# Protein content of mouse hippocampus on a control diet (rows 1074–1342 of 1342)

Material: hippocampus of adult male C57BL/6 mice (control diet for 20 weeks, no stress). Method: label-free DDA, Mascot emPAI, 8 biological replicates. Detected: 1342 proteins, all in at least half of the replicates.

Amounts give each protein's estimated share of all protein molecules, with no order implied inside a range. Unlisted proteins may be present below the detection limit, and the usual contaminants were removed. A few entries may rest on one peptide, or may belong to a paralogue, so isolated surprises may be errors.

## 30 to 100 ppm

| symbol | accession |
| --- | --- |
| Abce1 | P61222 |
| Abr | Q5SSL4 |
| Acad9 | Q8JZN5 |
| Acap2 | Q6ZQK5 |
| Acsbg1 | Q99PU5 |
| Acsf2 | Q8VCW8 |
| Adh1 | P00329 |
| Adss2 | P46664 |
| Ak5 | Q920P5 |
| Akr7a2 | Q8CG76 |
| Alcam | Q61490 |
| Aldh1a1 | P24549 |
| Aldh1b1 | Q9CZS1 |
| Aldh3a2 | P47740 |
| Aldh4a1 | Q8CHT0 |
| Alg2 | Q9DBE8 |
| Ap1g1 | P22892 |
| Ap3b2 | Q9JME5 |
| Aplp1 | Q03157 |
| Apmap | Q9D7N9 |
| App | P12023 |
| Armc6 | Q8BNU0 |
| Arsb | P50429 |
| Aspa | Q8R3P0 |
| Atic | Q9CWJ9 |
| B4galnt2 | Q09199 |
| Baiap2 | Q8BKX1 |
| Bcas1 | Q80YN3 |
| Btbd16 | E9Q173 |
| Cbr3 | Q8K354 |
| Ccdc173 | CC173_MOUSE |
| Ccdc85a | Q5SP85 |
| Ccny | Q8BGU5 |
| Cfap36 | Q8C6E0 |
| Chordc1 | Q9D1P4 |
| Ciapin1 | Q8WTY4 |
| Cnr1 | P47746 |
| Cntnap2 | Q9CPW0 |
| Coro1b | Q9WUM3 |
| Coro7 | Q9D2V7 |
| Crtc1 | Q68ED7 |
| Cse1l | Q9ERK4 |
| Ctnnd2 | O35927 |
| Dclk1 | Q9JLM8 |
| Dctn4 | Q8CBY8 |
| Ddb1 | Q3U1J4 |
| Ddost | O54734 |
| Ddx39a | Q8VDW0 |
| Dgkg | Q91WG7 |
| Dlg3 | P70175 |
| Dpp3 | Q99KK7 |
| Dync1li2 | Q6PDL0 |
| Eif3h | Q91WK2 |
| Emc1 | Q8C7X2 |
| Fdps | Q920E5 |
| Fech | P22315 |
| Fkbp3 | Q62446 |
| Fkbp4 | P30416 |
| Flot2 | Q60634 |
| Gars1 | Q9CZD3 |
| Git1 | Q68FF6 |
| Gk | Q64516 |
| Gmpr | Q9DCZ1 |
| Gnas | Q6R0H7 |
| Gnpda1 | O88958 |
| Gorasp2 | Q99JX3 |
| Gpc6 | Q9R087 |
| Gpr158 | GP158_MOUSE |
| Gpr37l1 | Q99JG2 |
| Gria3 | Q9Z2W9 |
| Gripap1 | Q8VD04 |
| Grm3 | Q9QYS2 |
| Grm4 | Q68EF4 |
| Grn | P28798 |
| Gsn | P13020 |
| Gsto1 | O09131 |
| Hdhd3 | Q9CYW4 |
| Hgs | Q99LI8 |
| Hyou1 | Q9JKR6 |
| Inpp1 | P49442 |
| Ipo5 | Q8BKC5 |
| Ist1 | Q9CX00 |
| Ivd | Q9JHI5 |
| Kcna1 | P16388 |
| Kif5b | Q61768 |
| Kif5c | P28738 |
| Klc1 | O88447 |
| Lactb | Q9EP89 |
| Lca5 | Q80ST9 |
| Lcmt2 | Q8BYR1 |
| Lonp1 | Q8CGK3 |
| Madd | Q80U28 |
| Malt1 | Q2TBA3 |
| Maoa | Q64133 |
| Maob | Q8BW75 |
| Mapk8 | Q91Y86 |
| Micu1 | Q8VCX5 |
| Mpp6 | MPP6_MOUSE |
| Mt-Cyb | P00158 |
| Naca | P70670 |
| Nadk2 | NAKD2_MOUSE |
| Nap1l4 | Q78ZA7 |
| Nars1 | Q8BP47 |
| Nbea | Q9EPN1 |
| Ncam2 | O35136 |
| Nckipsd | Q9ESJ4 |
| Ncl | P09405 |
| Nefh | P19246 |
| Nipsnap2 | O55126 |
| Nlgn1 | Q99K10 |
| Nlgn3 | Q8BYM5 |
| Nol3 | Q9D1X0 |
| Nptx1 | Q62443 |
| Nt5dc3 | Q3UHB1 |
| Ntrk2 | P15209 |
| Nucb1 | Q02819 |
| Olfm1 | O88998 |
| Osbpl1a | Q91XL9 |
| Pa2g4 | P50580 |
| Pabpc1 | P29341 |
| Pacs1 | Q8K212 |
| Pak3 | Q61036 |
| Pbk | Q9JJ78 |
| Pck2 | Q8BH04 |
| Pcyox1 | Q9CQF9 |
| Pdgfrb | P05622 |
| Pdpk1 | Q9Z2A0 |
| Pef1 | Q8BFY6 |
| Pgm3 | Q9CYR6 |
| Pi4ka | E9Q3L2 |
| Pld3 | O35405 |
| Plpbp | Q9Z2Y8 |
| Plppr4 | Q7TME0 |
| Plxna4 | Q80UG2 |
| Por | P37040 |
| Ppm1f | Q8CGA0 |
| Ppp1r9b | Q6R891 |
| Prmt1 | Q9JIF0 |
| Prrt1 | O35449 |
| Psd3 | Q2PFD7 |
| Psmc6 | P62334 |
| Psmd1 | Q3TXS7 |
| Psmd3 | P14685 |
| Psmd6 | Q99JI4 |
| Psmd8 | Q9CX56 |
| Ptpn5 | P54830 |
| Ptprz1 | B9EKR1 |
| Puf60 | Q3UEB3 |
| Ranbp3 | Q9CT10 |
| Rap1gap | A2ALS5 |
| Rap1gap2 | Q5SVL6 |
| Rasal1 | Q9Z268 |
| Rbbp4 | Q60972 |
| Rbm22 | Q8BHS3 |
| Relch | Q148V7 |
| Rftn2 | Q8CHX7 |
| Rmdn3 | Q3UJU9 |
| Rnf14 | Q9JI90 |
| Rnh1 | Q91VI7 |
| Rpl4 | Q9D8E6 |
| Rpn2 | Q9DBG6 |
| Rps4x | P62702 |
| Sacm1l | Q9EP69 |
| Sae1 | Q9R1T2 |
| Scamp5 | Q9JKD3 |
| Scp2 | NLTP_MOUSE |
| Sgip1 | Q8VD37 |
| Sh3gl3 | Q62421 |
| Slc16a1 | P53986 |
| Slc32a1 | O35633 |
| Slc7a14 | Q8BXR1 |
| Smarcd1 | Q61466 |
| Sms | P97355 |
| Snx1 | Q9WV80 |
| Snx5 | Q9D8U8 |
| Sord | Q64442 |
| Spata7 | Q80VP2 |
| Srgap3 | Q812A2 |
| Steap1 | Q9CWR7 |
| Stxbp5l | Q5DQR4 |
| Svop | Q8BFT9 |
| Tiprl | Q8BH58 |
| Tnpo2 | Q99LG2 |
| Tpp2 | Q64514 |
| Trim28 | Q62318 |
| Uaca | Q8CGB3 |
| Uba2 | Q9Z1F9 |
| Ubqln1 | Q8R317 |
| Ubxn1 | Q922Y1 |
| Uso1 | Q9Z1Z0 |
| Usp14 | Q9JMA1 |
| Usp9x | P70398 |
| Vat1 | Q62465 |
| Vat1l | Q80TB8 |
| Vcl | Q64727 |
| Vgf | Q0VGU4 |
| Wasf2 | Q8BH43 |
| Wdr47 | Q8CGF6 |
| Wipf3 | P0C7L0 |
| Xpo1 | Q6P5F9 |

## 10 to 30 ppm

| gene name | accession |
| --- | --- |
| Aacs | Q9D2R0 |
| Adam23 | Q9R1V7 |
| Afg3l2 | Q8JZQ2 |
| Ampd3 | O08739 |
| Araf | P04627 |
| Arhgap10 | Q6Y5D8 |
| Bdp1 | Q571C7 |
| Cdh2 | P15116 |
| Cep170 | Q6A065 |
| Clip2 | Q9Z0H8 |
| Cntnap1 | O54991 |
| Col16a1 | Q8BLX7 |
| Col4a4 | Q9QZR9 |
| Copa | Q8CIE6 |
| Copb2 | O55029 |
| Cul3 | Q9JLV5 |
| Eif3a | P23116 |
| Enam | O55196 |
| Eps15l1 | Q60902 |
| Fbf1 | A2A870 |
| Gabbr2 | Q80T41 |
| Gcfc2 | Q8BKT3 |
| Gldc | Q91W43 |
| Golga1 | Q9CW79 |
| Golga4 | Q91VW5 |
| Grm5 | Q3UVX5 |
| Gspt1 | Q8R050 |
| Inpp4a | Q9EPW0 |
| Ipo7 | Q9EPL8 |
| Ipo9 | Q91YE6 |
| Iqsec1 | Q8R0S2 |
| Itpr1 | P11881 |
| Kif21a | Q9QXL2 |
| L1cam | P11627 |
| Lrp1 | Q91ZX7 |
| Mapk8ip3 | Q9ESN9 |
| Mycbpap | Q5SUV2 |
| Myo5a | Q99104 |
| Nin | Q61043 |
| Nos1 | Q9Z0J4 |
| Nrxn3 | Q6P9K9 |
| Oga | Q9EQQ9 |
| Osbpl3 | Q9DBS9 |
| Pde4dip | Q80YT7 |
| Pecam1 | Q08481 |
| Ppfia3 | P60469 |
| Ptpra | P18052 |
| Rab3gap2 | Q8BMG7 |
| Rabl6 | Q5U3K5 |
| Rin1 | Q921Q7 |
| Ryr2 | E9Q401 |
| Scg2 | Q03517 |
| Scn2a | B1AWN6 |
| Sec31a | Q3UPL0 |
| Sf3b1 | Q99NB9 |
| Slc12a2 | P55012 |
| Slc44a1 | Q6X893 |
| Snd1 | Q78PY7 |
| Sort1 | Q6PHU5 |
| Tln2 | Q71LX4 |
| Trap1 | Q9CQN1 |
| Vcan | Q62059 |
| Vps53 | Q8CCB4 |
| Washc2 | Q6PGL7 |

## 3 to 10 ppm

| symbol | accession |
| --- | --- |
| Apob | E9Q414 |
| Dst | Q91ZU6 |
| Herc2 | Q4U2R1 |
| Piezo2 | Q8CD54 |
| Rreb1 | Q3UH06 |